## Sialic acid synthase (SIAS) in Salmo salar

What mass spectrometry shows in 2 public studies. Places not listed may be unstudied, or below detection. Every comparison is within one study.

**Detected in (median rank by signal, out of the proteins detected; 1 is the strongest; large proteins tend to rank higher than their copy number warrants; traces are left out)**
- pituitary gland [#430 of 9400 (1 study)]
- cerebellum [#940 of 9300 (1 study)]
- telencephalon [#1000 of 9700 (1 study)]
- medulla oblongata [#1200 of 9100 (1 study)]
- optic tectum [#1300 of 9400 (1 study)]
- skin mucus [#520 of 860 (1 study)]